## 4-alpha-glucanotransferase DPE2 (DPE2) in Arabidopsis thaliana

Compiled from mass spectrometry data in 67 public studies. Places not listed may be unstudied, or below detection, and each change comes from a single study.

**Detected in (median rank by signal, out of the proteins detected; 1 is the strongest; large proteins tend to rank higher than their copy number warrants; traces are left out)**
- leaf epidermis | rank 180 of 3700 (1 study)
- leaf epidermis (Arabidopsis thaliana with Fusarium graminearum) | rank 270 of 3600 (1 study)
- cell suspension culture | rank 440 of 4800 (1 study)
- rosette | rank 580 of 3100 (4 studies, 460 to 650)
- seedling | rank 740 of 4300 (17 studies, middle half 460 to 1300)
- leaf | rank 520 of 2100 (17 studies, middle half 350 to 740)
- whole plant | rank 820 of 4600 (5 studies, 320 to 2200)
- shoot | rank 1300 of 4400 (5 studies, 510 to 2100)
- seed | rank 1800 of 7800 (1 study)
- root | rank 1800 of 5700 (6 studies, 1100 to 2300)
- dry seed | rank 1700 of 2800 (1 study)
- cultured cells | rank 2800 of 5100 (2 studies, 2300 to 3300)
- mature pollen | rank 2500 of 3700 (1 study)

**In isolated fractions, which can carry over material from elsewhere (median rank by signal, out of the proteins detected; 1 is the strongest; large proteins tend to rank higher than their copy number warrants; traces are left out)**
- leaf, cell wall | rank 42 of 2300 (1 study)
- leaf, membranes | rank 140 of 2000 (2 studies, 72 to 210)
- leaf, ammonium sulfate fraction | rank 160 of 1300 (1 study)
- cotyledon, soluble fraction | rank 260 of 1800 (1 study)
- cell suspension culture, soluble fraction | rank 640 of 6000 (1 study)
- leaf, apoplastic fluid | rank 300 of 1300 (1 study)
- hypocotyl, cytosol | rank 640 of 2900 (1 study)
- chloroplasts | rank 740 of 3700 (1 study)
- inflorescence, nuclei-enriched extract | rank 960 of 3200 (1 study)
- root, plasma membrane | rank 1200 of 4800 (1 study)
- seed, monosomes | rank 1500 of 6300 (1 study)
- seed, polysomes | rank 1500 of 5300 (1 study)

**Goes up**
- 72 h white light vs 0 h (etiolated) — whole seedlings of Arabidopsis thaliana Col-0 grown 3 days in the dark — 2.8× (n=3)
- 96 h white light vs 0 h (etiolated) — whole seedlings of Arabidopsis thaliana Col-0 grown 3 days in the dark — 2.7× (n=3)
- nitrogen starvation vs control with nitrogen — Arabidopsis thaliana Col-0 plants — 1.5× (n=4)
- nitrogen starvation vs control with nitrogen, in atg5 knockout — Arabidopsis thaliana plants — 1.6× (n=4)
- nitrogen starvation vs control with nitrogen, in atg7 knockout — Arabidopsis thaliana plants — 1.9× (n=4)
- nitrogen starvation vs control with nitrogen, in atg8 nine-gene mutant — Arabidopsis thaliana plants — 1.8× (n=4)

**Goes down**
- pNHP1 line vs wild type — leaves of 28-day-old Arabidopsis thaliana plants — 1.5× (n=3)

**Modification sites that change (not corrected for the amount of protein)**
- K13 ubiquitination (K-ε-GG) (Q8RXD9): dexamethasone (10 µM, 6 h, VND7 induction) vs mock, in VND7-VP16-GR line — 10-day-old Arabidopsis thaliana seedlings — 1.9× lower (n=4)
- K363 ubiquitination (K-ε-GG) (Q8RXD9): dexamethasone (10 µM, 6 h, VND7 induction) vs mock, in VND7-VP16-GR line — 10-day-old Arabidopsis thaliana seedlings — 3.1× lower (n=4)
- K940 ubiquitination (K-ε-GG) (Q8RXD9): dexamethasone (10 µM, 6 h, VND7 induction) vs mock, in VND7-VP16-GR line — 10-day-old Arabidopsis thaliana seedlings — 2× lower (n=4)